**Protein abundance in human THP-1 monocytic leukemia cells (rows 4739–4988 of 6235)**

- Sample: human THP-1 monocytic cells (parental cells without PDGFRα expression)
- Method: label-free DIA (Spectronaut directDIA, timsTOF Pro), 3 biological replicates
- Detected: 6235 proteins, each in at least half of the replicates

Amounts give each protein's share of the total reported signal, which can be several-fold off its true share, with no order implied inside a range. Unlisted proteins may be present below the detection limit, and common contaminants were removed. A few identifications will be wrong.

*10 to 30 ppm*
- ABHD6 Monoacylglycerol lipase ABHD6
- ACTR6 Actin-related protein 6
- ACYP1 Acylphosphatase-1
- AFF1 AF4/FMR2 family member 1
- AFG1L AFG1-like ATPase
- AHCYL2 Adenosylhomocysteinase 3
- ALG2 Alpha-1,3/1,6-mannosyltransferase ALG2
- ALG9 Alpha-1,2-mannosyltransferase ALG9
- AMBRA1 Activating molecule in BECN1-regulated autophagy protein 1
- ANKRD49 Ankyrin repeat domain-containing protein 49
- ARHGEF10 Rho guanine nucleotide exchange factor 10
- ARMH3 Armadillo-like helical domain-containing protein 3
- ATP11C Phospholipid-transporting ATPase IG
- ATP2C1 Calcium-transporting ATPase type 2C member 1
- ATP5MK ATP synthase F(0) complex subunit k, mitochondrial
- ATPAF2 ATP synthase mitochondrial F1 complex assembly factor 2
- AUH Methylglutaconyl-CoA hydratase, mitochondrial
- AXL Tyrosine-protein kinase receptor UFO
- BARD1 BRCA1-associated RING domain protein 1
- BTBD2 BTB/POZ domain-containing protein 2
- C2CD2L Phospholipid transfer protein C2CD2L
- CAMK2G Calcium/calmodulin-dependent protein kinase type II subunit gamma
- CCDC137 Coiled-coil domain-containing protein 137
- CCNT1 Cyclin-T1
- CD300LF CMRF35-like molecule 1
- CD4 T-cell surface glycoprotein CD4
- CDK12 Cyclin-dependent kinase 12
- CDK19 Cyclin-dependent kinase 19
- CEBPB CCAAT/enhancer-binding protein beta
- CENATAC Centrosomal AT-AC splicing factor
- CEP192 Centrosomal protein of 192 kDa
- CIAO3 Cytosolic iron-sulfur assembly component 3
- CNOT4 CCR4-NOT transcription complex subunit 4
- CNOT9 CCR4-NOT transcription complex subunit 9
- COG6 Conserved oligomeric Golgi complex subunit 6
- COL9A2 Collagen alpha-2(IX) chain
- COMMD7 COMM domain-containing protein 7
- COX17 Cytochrome c oxidase copper chaperone
- CRYBG1 Beta/gamma crystallin domain-containing protein 1
- CSNK2A1 Casein kinase II subunit alpha
- CTBS Di-N-acetylchitobiase
- CTDSP1 Carboxy-terminal domain RNA polymerase II polypeptide A small phosphatase 1
- DCAF12L1 DDB1- and CUL4-associated factor 12-like protein 1
- DDX59 Probable ATP-dependent RNA helicase DDX59
- DHX35 Probable ATP-dependent RNA helicase DHX35
- DNA2 DNA replication ATP-dependent helicase/nuclease DNA2
- DNAJC19 Mitochondrial import inner membrane translocase subunit TIM14
- DYRK1A Dual specificity tyrosine-phosphorylation-regulated kinase 1A
- ECD Protein ecdysoneless homolog
- ERCC4 DNA repair endonuclease XPF
- EXD2 Exonuclease 3'-5' domain-containing protein 2
- F10 Coagulation factor X
- FAM162A Protein FAM162A
- FAM78A Protein FAM78A
- FAR2 Fatty acyl-CoA reductase 2
- FBXL20 F-box/LRR-repeat protein 20
- FBXO45 F-box/SPRY domain-containing protein 1
- FBXW5 F-box/WD repeat-containing protein 5
- FCHO1 F-BAR domain only protein 1
- FER Tyrosine-protein kinase Fer
- FLOT1 Flotillin-1
- FOXP4 Forkhead box protein P4
- FSAF1 40S small subunit processome assembly factor 1
- FTSJ1 tRNA (cytidine(32)/guanosine(34)-2'-O)-methyltransferase
- FUT4 Alpha-(1,3)-fucosyltransferase 4
- GLE1 mRNA export factor GLE1
- GNA11 Guanine nucleotide-binding protein subunit alpha-11
- GNAI1 Guanine nucleotide-binding protein G(i) subunit alpha-1
- GNPNAT1 Glucosamine 6-phosphate N-acetyltransferase
- GSTM4 Glutathione S-transferase Mu 4
- GTF2H3 General transcription factor IIH subunit 3
- GUF1 Translation factor GUF1, mitochondrial
- HAUS3 HAUS augmin-like complex subunit 3
- HDAC4 Histone deacetylase 4
- HLTF Helicase-like transcription factor
- HMCES Abasic site processing protein HMCES
- IFI44 Interferon-induced protein 44
- IL17RA Interleukin-17 receptor A
- KDELR1 ER lumen protein-retaining receptor 1
- KDM4B Lysine-specific demethylase 4B
- KIAA0319L Dyslexia-associated protein KIAA0319-like protein
- KLC4 Kinesin light chain 4
- KMT2A Histone-lysine N-methyltransferase 2A
- LAGE3 EKC/KEOPS complex subunit LAGE3
- LATS1 Serine/threonine-protein kinase LATS1
- LCMT1 Leucine carboxyl methyltransferase 1
- LDHD Probable D-lactate dehydrogenase, mitochondrial
- LPCAT4 Lysophospholipid acyltransferase LPCAT4
- LRCH1 Leucine-rich repeat and calponin homology domain-containing protein 1
- LSM1 U6 snRNA-associated Sm-like protein LSm1
- MARCHF5 E3 ubiquitin-protein ligase MARCHF5
- MCM3AP Germinal-center associated nuclear protein
- MED25 Mediator of RNA polymerase II transcription subunit 25
- MED27 Mediator of RNA polymerase II transcription subunit 27
- MICAL2 [F-actin]-monooxygenase MICAL2
- MIX23 Protein MIX23
- MKLN1 Muskelin
- MLST8 Target of rapamycin complex subunit LST8
- MLYCD Malonyl-CoA decarboxylase, mitochondrial
- MRPS17 Small ribosomal subunit protein uS17m
- MTARC1 Mitochondrial amidoxime-reducing component 1
- MTFR2 Mitochondrial fission regulator 2
- MTHFR Methylenetetrahydrofolate reductase (NADPH)
- MTIF3 Translation initiation factor IF-3, mitochondrial
- MTMR10 Myotubularin-related protein 10
- MVB12B Multivesicular body subunit 12B
- MVK Mevalonate kinase
- MYB Transcriptional activator Myb
- MYD88 Myeloid differentiation primary response protein MyD88
- NAB2 NGFI-A-binding protein 2
- NAGLU Alpha-N-acetylglucosaminidase
- NCALD Neurocalcin-delta
- NCOA2 Nuclear receptor coactivator 2
- NDUFB4 NADH dehydrogenase [ubiquinone] 1 beta subcomplex subunit 4
- NEPRO Nucleolus and neural progenitor protein
- NF1 Neurofibromin
- NFATC3 Nuclear factor of activated T-cells, cytoplasmic 3
- NKTR NK-tumor recognition protein
- NOMO1 BOS complex subunit NOMO1
- NTAN1 Protein N-terminal asparagine amidohydrolase
- NUDT2 Bis(5'-nucleosyl)-tetraphosphatase [asymmetrical]
- NUDT9 ADP-ribose pyrophosphatase, mitochondrial
- OASL 2'-5'-oligoadenylate synthase-like protein
- ODR4 Protein odr-4 homolog
- OPA3 Optic atrophy 3 protein
- ORC1 Origin recognition complex subunit 1
- OSBPL2 Oxysterol-binding protein-related protein 2
- OVCA2 Esterase OVCA2
- OXSM 3-oxoacyl-[acyl-carrier-protein] synthase, mitochondrial
- P2RX4 P2X purinoceptor 4
- PBX3 Pre-B-cell leukemia transcription factor 3
- PDCD7 Programmed cell death protein 7
- PDPK1 3-phosphoinositide-dependent protein kinase 1
- PDSS2 All trans-polyprenyl-diphosphate synthase PDSS2
- PFKFB4 6-phosphofructo-2-kinase/fructose-2,6-bisphosphatase 4
- PHACTR4 Phosphatase and actin regulator 4
- PHF2 Lysine-specific demethylase PHF2
- PHF20L1 PHD finger protein 20-like protein 1
- PI4K2B Phosphatidylinositol 4-kinase type 2-beta
- PIAS4 E3 SUMO-protein ligase PIAS4
- PKP4 Plakophilin-4
- PLPPR3 Phospholipid phosphatase-related protein type 3
- POC5 Centrosomal protein POC5
- POP7 Ribonuclease P protein subunit p20
- PPP1R11 E3 ubiquitin-protein ligase PPP1R11
- PPP1R3D Protein phosphatase 1 regulatory subunit 3D
- PPP1R3G Protein phosphatase 1 regulatory subunit 3G
- PRKACB cAMP-dependent protein kinase catalytic subunit beta
- PRKRIP1 PRKR-interacting protein 1
- PRMT7 Protein arginine N-methyltransferase 7
- PSAP Prosaposin
- PTCD1 Pentatricopeptide repeat-containing protein 1, mitochondrial
- PTP4A1 Protein tyrosine phosphatase type IVA 1
- PTPMT1 Phosphatidylglycerophosphatase and protein-tyrosine phosphatase 1
- PVR Poliovirus receptor
- RAB11FIP5 Rab11 family-interacting protein 5
- RAD51C DNA repair protein RAD51 homolog 3
- RASSF4 Ras association domain-containing protein 4
- RASSF5 Ras association domain-containing protein 5
- RBIS Ribosomal biogenesis factor
- RBM45 RNA-binding protein 45
- REL Proto-oncogene c-Rel
- RETREG2 Reticulophagy regulator 2
- RFTN1 Raftlin
- RGL2 Ral guanine nucleotide dissociation stimulator-like 2
- RICTOR Rapamycin-insensitive companion of mTOR
- RIOX2 Ribosomal oxygenase 2
- RNF123 E3 ubiquitin-protein ligase RNF123
- RNF170 E3 ubiquitin-protein ligase RNF170
- RNF2 E3 ubiquitin-protein ligase RING2
- ROBO1 Roundabout homolog 1
- RPAP2 Putative RNA polymerase II subunit B1 CTD phosphatase RPAP2
- RPP25 Ribonuclease P protein subunit p25
- RPS19BP1 Active regulator of SIRT1
- RRP36 Ribosomal RNA processing protein 36 homolog
- S100A10 Protein S100-A10
- SCAMP1 Secretory carrier-associated membrane protein 1
- SEC23A Protein transport protein Sec23A
- SELENOT Thioredoxin reductase-like selenoprotein T
- SERPINF1 Pigment epithelium-derived factor
- SHARPIN Sharpin
- SHPK Sedoheptulokinase
- SIAE Sialate O-acetylesterase
- SLC15A4 Solute carrier family 15 member 4
- SLC30A5 Proton-coupled zinc antiporter SLC30A5
- SLC35A4 SLC35A4 upstream open reading frame protein
- SLC35B1 Solute carrier family 35 member B1
- SLC35E1 Solute carrier family 35 member E1
- SLC37A4 Glucose-6-phosphate exchanger SLC37A4
- SLC38A5 Sodium-coupled neutral amino acid transporter 5
- SLC8A1 Sodium/calcium exchanger 1
- SMC6 Structural maintenance of chromosomes protein 6
- SMG1 Serine/threonine-protein kinase SMG1
- SMG9 Nonsense-mediated mRNA decay factor SMG9
- SNIP1 Smad nuclear-interacting protein 1
- SNRPF Small nuclear ribonucleoprotein F
- SP3 Transcription factor Sp3
- SPAG5 Sperm-associated antigen 5
- SPC25 Kinetochore protein Spc25
- SPRYD4 SPRY domain-containing protein 4
- SPRYD7 SPRY domain-containing protein 7
- STK11IP Serine/threonine-protein kinase 11-interacting protein
- STX16 Syntaxin-16
- SYNGR1 Synaptogyrin-1
- SYTL1 Synaptotagmin-like protein 1
- TAF3 Transcription initiation factor TFIID subunit 3
- TAF6L TAF6-like RNA polymerase II p300/CBP-associated factor-associated factor 65 kDa subunit 6L
- TAOK2 Serine/threonine-protein kinase TAO2
- TAPT1 Transmembrane anterior posterior transformation protein 1 homolog
- TBC1D10A TBC1 domain family member 10A
- TEX2 Testis-expressed protein 2
- TIMM13 Mitochondrial import inner membrane translocase subunit Tim13
- TIPIN TIMELESS-interacting protein
- TMBIM1 Protein lifeguard 3
- TMEM120A Transmembrane protein 120A
- TMEM177 Transmembrane protein 177
- TMEM87A Transmembrane protein 87A
- TNIP1 TNFAIP3-interacting protein 1
- TNRC6B Trinucleotide repeat-containing gene 6B protein
- TOMM22 Mitochondrial import receptor subunit TOM22 homolog
- TPBG Trophoblast glycoprotein
- TPST2 Protein-tyrosine sulfotransferase 2
- TRIM11 E3 ubiquitin-protein ligase TRIM11
- TRPS1 Zinc finger transcription factor Trps1
- TRUB2 Pseudouridylate synthase TRUB2, mitochondrial
- TTC13 Tetratricopeptide repeat protein 13
- TTI1 TELO2-interacting protein 1 homolog
- UBE2G1 Ubiquitin-conjugating enzyme E2 G1
- UBL7 Ubiquitin-like protein 7
- UBXN6 UBX domain-containing protein 6
- USF2 Upstream stimulatory factor 2
- USP25 Ubiquitin carboxyl-terminal hydrolase 25
- USP32 Ubiquitin carboxyl-terminal hydrolase 32
- VAV2 Guanine nucleotide exchange factor VAV2
- VPS41 Vacuolar protein sorting-associated protein 41 homolog
- VPS8 Vacuolar protein sorting-associated protein 8 homolog
- WDR47 WD repeat-containing protein 47
- WDR59 GATOR2 complex protein WDR59
- WDR83 WD repeat domain-containing protein 83
- WLS Protein wntless homolog
- WWOX WW domain-containing oxidoreductase
- ZDHHC13 Palmitoyltransferase ZDHHC13
- ZFP36L2 mRNA decay activator protein ZFP36L2
- ZFYVE26 Zinc finger FYVE domain-containing protein 26
- ZNF451 E3 SUMO-protein ligase ZNF451
- ZNF521 Zinc finger protein 521
- ZNF574 Zinc finger protein 574
- ZNF618 Zinc finger protein 618
- ZNF629 Zinc finger protein 629
- ZNRD2 Protein ZNRD2